Title: Homo sapiens CA1 (Carbonic anhydrase 1) (entries 1 to 212 of 425)

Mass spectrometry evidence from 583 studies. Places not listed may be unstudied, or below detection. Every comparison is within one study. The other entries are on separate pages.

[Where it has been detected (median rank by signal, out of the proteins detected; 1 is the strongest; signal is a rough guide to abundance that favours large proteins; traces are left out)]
  bone marrow reticulocytes [rank 3 of 1700 (1 study)]
  reticulocytes [rank 4 of 1200 (1 study)]
  skull bone marrow [rank 9 of 4300 (1 study)]
  pelvis bone marrow [rank 12 of 5500 (1 study)]
  pelvis [rank 12 of 5400 (1 study)]
  vertebra [rank 13 of 5700 (1 study)]
  thrombus [rank 8 of 1800 (2 studies, 4 to 11)]
  red blood cells [rank 4 of 490 (9 studies, middle half 3 to 4)]
  blood [rank 6 of 950 (3 studies, 4 to 19)]
  lymph node perfusate [rank 8 of 1500 (1 study)]
  head and neck squamous cell carcinoma tumor [rank 26 of 9200 (1 study)]
  vertebra bone marrow [rank 23 of 5400 (1 study)]
  mural thrombus [rank 13 of 1700 (1 study)]
  subcutaneous adipose tissue [rank 18 of 3100 (4 studies, 15 to 23)]
  bile [rank 16 of 2000 (2 studies, 12 to 19)]
  adrenal medulla [rank 20 of 2400 (1 study)]
  HEL92.1.7 cells [rank 36 of 5800 (1 study)]
  anterior lens capsule [rank 37 of 5500 (1 study)]
  skeletal muscle interstitial fluid [rank 11 of 380 (1 study)]
  SET-2 cells [rank 44 of 5900 (1 study)]
  abdominal aorta [rank 15 of 600 (1 study)]
  meninges [rank 34 of 2800 (2 studies, 31 to 38)]
  infected red blood cells (Plasmodium falciparum with Homo sapiens) [rank 32 of 1900 (1 study)]
  metastatic pancreatic ductal adenocarcinoma tumor [rank 63 of 7000 (1 study)]
  sonicate fluid [rank 34 of 1900 (2 studies, 14 to 55)]
  vertebral bone marrow [rank 23 of 760 (1 study)]
  HEL cells [rank 62 of 5500 (1 study)]
  skull [rank 55 of 4200 (2 studies, 11 to 99)]
  colon mucosa [rank 54 of 3700 (4 studies, 37 to 66)]
  thyroid [rank 40 of 1900 (3 studies, 20 to 81)]
  drain fluid [rank 36 of 1500 (1 study)]
  hematopoietic stem cells [rank 56 of 3500 (1 study)]
  gingival crevicular fluid (Homo sapiens with microbial community) [rank 48 of 2500 (1 study)]
  olfactory mucosa [rank 62 of 3300 (1 study)]
  lung [rank 62 of 3100 (9 studies, middle half 23 to 230)]
  spleen [rank 65 of 3200 (1 study)]
  lung tumor [rank 92 of 5700 (4 studies, 63 to 200)]
  paraganglioma [rank 72 of 3500 (1 study)]
  colon goblet cells [rank 100 of 6800 (1 study)]
  peritoneum [rank 23 of 320 (1 study)]
  temporal artery [rank 83 of 4200 (1 study)]
  glioblastoma [rank 58 of 2000 (4 studies, 52 to 200)]
  vertebral bone [rank 25 of 360 (1 study)]
  kidney stone [rank 27 of 400 (1 study)]
  synovial membrane [rank 120 of 7000 (1 study)]
  cerebral arteries [rank 29 of 430 (1 study)]
  peripheral nerve [rank 30 of 450 (1 study)]
  medulloblastoma tumor [rank 130 of 8300 (1 study)]
  carotid atherosclerotic plaque [rank 78 of 3000 (2 studies, 54 to 100)]
  MEG-01 cells [rank 120 of 7300 (2 studies, 110 to 140)]
  glioblastoma tumor [rank 84 of 3100 (1 study)]
  wound fluid [rank 42 of 750 (1 study)]
  CD8+ T cell clones [rank 82 of 2800 (1 study)]
  jaw bone [rank 21 of 190 (1 study)]
  surgical drain fluid [rank 67 of 1700 (1 study)]
  occipital artery [rank 110 of 4200 (1 study)]
  rectal cancer [rank 110 of 4000 (1 study)]
  peripheral blood AML blasts [rank 130 of 5500 (1 study)]
  visceral adipose tissue [rank 92 of 2300 (3 studies, 29 to 160)]
  medulloblastoma [rank 180 of 7700 (2 studies, 120 to 240)]
  lung adenocarcinoma [rank 150 of 4800 (2 studies, 130 to 160)]
  liver metastasis [rank 180 of 7000 (1 study)]
  brainstem [rank 140 of 4000 (1 study)]
  soleus muscle [rank 150 of 4700 (2 studies, 110 to 200)]
  cerebral thrombus [rank 51 of 530 (1 study)]
  alveoli [rank 84 of 1400 (1 study)]
  lymph node [rank 100 of 2000 (1 study)]
  gingiva [rank 87 of 1400 (1 study)]
  colon [rank 140 of 3500 (8 studies, middle half 54 to 280)]
  pleura [rank 170 of 5500 (1 study)]
  UT-7 cells [rank 180 of 5900 (1 study)]
  brain capillary [rank 49 of 390 (1 study)]
  skin [rank 130 of 2900 (13 studies, middle half 80 to 300)]
  left atrium [rank 180 of 5300 (1 study)]
  adrenal gland [rank 200 of 6300 (3 studies, 120 to 1300)]
  gingival crevicular fluid [rank 77 of 880 (1 study)]
  sural nerve [rank 80 of 920 (1 study)]
  pancreatic stroma [rank 120 of 2000 (1 study)]
  intervertebral disc (Homo sapiens with Mycobacterium tuberculosis) [rank 100 of 1400 (1 study)]
  bronchoalveolar lavage fluid (Homo sapiens with Severe acute respiratory syndrome coronavirus 2) [rank 77 of 720 (1 study)]
  thoracic aorta [rank 240 of 6800 (1 study)]
  epithelium overlying fibroblastic foci [rank 150 of 2500 (1 study)]
  mitral valve [rank 160 of 3000 (1 study)]
  myocardium [rank 160 of 2800 (1 study)]
  uterosacral ligament [rank 92 of 870 (1 study)]
  type 2 skeletal muscle fibers [rank 140 of 1900 (1 study)]
  cerebellar cortex [rank 120 of 1500 (1 study)]
  carotid artery [rank 110 of 1200 (2 studies, 100 to 120)]
  meningioma [rank 110 of 1100 (3 studies, 83 to 200)]
  cartilage chondrocytes [rank 190 of 3100 (1 study)]
  seminal vesicle [rank 150 of 1800 (1 study)]
  peripheral blood leukemia cells [rank 260 of 5600 (3 studies, 240 to 480)]
  colon submucosa/wall [rank 190 of 3000 (1 study)]
  vestibular schwannoma [rank 81 of 530 (1 study)]
  feces [rank 87 of 610 (1 study)]
  ileal surface epithelium [rank 120 of 1100 (1 study)]
  colorectal tumor [rank 220 of 4000 (5 studies, 84 to 560)]
  kidney perfusate [rank 63 of 310 (1 study)]
  bronchoalveolar lavage fluid [rank 160 of 1800 (5 studies, 60 to 1700)]
  intervertebral disc [rank 140 of 1400 (1 study)]
  dorsolateral prefrontal cortex [rank 200 of 2800 (1 study)]
  liver [rank 260 of 4700 (20 studies, middle half 170 to 490)]
  aortic valve [rank 230 of 3800 (1 study)]
  lymph [rank 60 of 250 (1 study)]
  breast [rank 180 of 2300 (6 studies, 25 to 380)]
  ileum [rank 230 of 3500 (1 study)]
  skeletal muscle [rank 180 of 2100 (17 studies, middle half 140 to 240)]
  uterine fluid [rank 200 of 2400 (1 study)]
  lung alveoli [rank 170 of 1700 (1 study)]
  type 1 skeletal muscle fibers [rank 180 of 1900 (1 study)]
  synovial fluid [rank 64 of 250 (2 studies, 42 to 86)]
  anus [rank 210 of 2600 (1 study)]
  brain [rank 280 of 4300 (6 studies, 100 to 820)]
  honeycomb cyst airway [rank 250 of 3500 (1 study)]
  stool [rank 83 of 370 (1 study)]
  infrarenal aorta [rank 210 of 2300 (1 study)]
  municipal wastewater influent (microbial community with Homo sapiens) [rank 410 of 9000 (1 study)]
  placenta [rank 180 of 1600 (3 studies, 66 to 200)]
  trigeminal ganglion [rank 210 of 2300 (1 study)]
  dental pulp [rank 140 of 870 (1 study)]
  IVF culture medium [rank 44 of 88 (1 study)]
  skeletal muscle fibers [rank 220 of 2200 (7 studies, 32 to 870)]
  premotor cortex [rank 290 of 3700 (1 study)]
  thyroid gland [rank 300 of 4000 (3 studies, 110 to 320)]
  tonsil [rank 290 of 3600 (2 studies, 65 to 520)]
  pancreatic tumor [rank 250 of 2600 (3 studies, 220 to 1200)]
  right atrium [rank 360 of 5200 (2 studies, 210 to 520)]
  olfactory bulb [rank 280 of 3000 (2 studies, 220 to 330)]
  jejunum [rank 67 of 160 (1 study)]
  ascending colon [rank 250 of 2300 (1 study)]
  medulla oblongata [rank 290 of 2900 (1 study)]
  urinary bladder [rank 300 of 3100 (2 studies, 88 to 500)]
  outer annulus fibrosus [rank 210 of 1500 (1 study)]
  leukocytes [rank 160 of 880 (1 study)]
  muscle-tendon tissue [rank 300 of 3000 (1 study)]
  AML blasts [rank 390 of 5000 (1 study)]
  Burkitt lymphoma tumor [rank 390 of 4900 (1 study)]
  high-grade glioma [rank 340 of 3500 (2 studies, 110 to 560)]
  distal colon [rank 230 of 1600 (1 study)]
  hippocampus [rank 380 of 4100 (4 studies, 270 to 780)]
  ovarian tumor [rank 500 of 7300 (3 studies, 110 to 680)]
  femoral artery [rank 360 of 3600 (1 study)]
  right ventricle myocardium [rank 300 of 2600 (1 study)]
  lens [rank 190 of 980 (1 study)]
  nasal secretions [rank 230 of 1400 (1 study)]
  neural retina [rank 180 of 810 (1 study)]
  left ventricle [rank 440 of 5000 (5 studies, 250 to 1100)]
  esophagus [rank 360 of 3400 (5 studies, 210 to 620)]
  dermis [rank 300 of 2300 (3 studies, 270 to 560)]
  kidney tubulointerstitium [rank 510 of 6800 (1 study)]
  left ventricle myocardium [rank 330 of 2700 (2 studies)]
  melanoma [rank 490 of 6100 (2 studies, 460 to 520)]
  cerebrospinal fluid [rank 160 of 650 (13 studies, middle half 84 to 210)]
  kidney [rank 330 of 2700 (10 studies, middle half 190 to 610)]
  amniotic fluid [rank 270 of 1700 (2 studies, 250 to 280)]
  exhaled breath condensate [rank 110 of 270 (1 study)]
  cerebellum [rank 400 of 3700 (4 studies, 110 to 730)]
  mammary gland [rank 200 of 950 (1 study)]
  saliva [rank 180 of 790 (7 studies, 61 to 460)]
  glomeruli [rank 230 of 1200 (4 studies, 66 to 480)]
  intestine [rank 330 of 2400 (2 studies, 120 to 530)]
  ovary [rank 320 of 2300 (1 study)]
  coronary artery [rank 200 of 880 (1 study)]
  mobilized peripheral blood CD34+ cells [rank 630 of 8300 (1 study)]
  prostate [rank 350 of 2500 (5 studies, 240 to 1400)]
  right atrial appendage [rank 440 of 3900 (1 study)]
  cerebral cortex [rank 520 of 5500 (5 studies, 490 to 790)]
  blood neutrophils [rank 400 of 3100 (3 studies, 64 to 1400)]
  pheochromocytoma cells [rank 430 of 3600 (1 study)]
  jejunal mucosa [rank 580 of 6400 (1 study)]
  glomerulus [rank 290 of 1600 (6 studies, 98 to 380)]
  frontal cortex [rank 430 of 3500 (6 studies, 120 to 1400)]
  fibroblastic foci [rank 330 of 2000 (2 studies, 200 to 450)]
  dermal interstitial fluid [rank 260 of 1300 (1 study)]
  nasal mucosa [rank 360 of 2400 (2 studies, 44 to 680)]
  prefrontal cortex [rank 530 of 5100 (2 studies, 77 to 980)]
  colon organoids [rank 660 of 7500 (1 study)]
  left atrial appendage [rank 360 of 2200 (1 study)]
  gut microbiome (microbial community with Homo sapiens) [rank 220 of 790 (1 study)]
  oral squamous cell carcinoma [rank 530 of 4600 (1 study)]
  heart [rank 510 of 4200 (3 studies, 240 to 660)]
  placental villi (Homo sapiens with Zika virus) [rank 460 of 3200 (1 study)]
  metastatic tumor [rank 370 of 2100 (1 study)]
  bone marrow plasma cells [rank 580 of 4900 (2 studies, 450 to 720)]
  small airway [rank 440 of 2600 (1 study)]
  oral squamous cell carcinoma tissue [rank 360 of 1700 (1 study)]
  white matter [rank 450 of 2600 (5 studies, 310 to 850)]
  placental villi [rank 500 of 3200 (1 study)]
  dentate gyrus [rank 630 of 4900 (1 study)]
  pancreatic tumor stroma [rank 390 of 1900 (1 study)]
  blood plasma (Homo sapiens with Severe acute respiratory syndrome coronavirus 2) [rank 150 of 290 (1 study)]
  jejunal enterocytes [rank 710 of 6200 (1 study)]
  craniopharyngioma [rank 550 of 3600 (1 study)]
  colorectal adenoma [rank 670 of 5200 (2 studies, 200 to 1100)]
  blood serum [rank 190 of 400 (15 studies, middle half 130 to 280)]
  temporal lobe [rank 590 of 3800 (1 study)]
  pancreas [rank 500 of 2600 (7 studies, 26 to 2200)]
  blood plasma [rank 190 of 380 (46 studies, middle half 150 to 230)]
  iris [rank 530 of 2800 (1 study)]
  substantia nigra [rank 580 of 3200 (4 studies, 380 to 1200)]
  cervix [rank 220 of 460 (1 study)]
  proximal colon [rank 410 of 1600 (1 study)]
  retina [rank 670 of 4100 (2 studies, 480 to 860)]
  amygdala [rank 440 of 1700 (1 study)]
  CA1 region of hippocampus [rank 780 of 5300 (1 study)]
  appendix [rank 500 of 2000 (1 study)]
  ovarian carcinoma [rank 740 of 4400 (1 study)]
  follicular fluid [rank 360 of 980 (1 study)]
  H460 cells [rank 950 of 6500 (1 study)]
  lung airway cells [rank 460 of 1500 (1 study)]
  tumor interstitial fluid [rank 440 of 1400 (2 studies, 210 to 670)]
  melanoma tumor [rank 630 of 2700 (1 study)]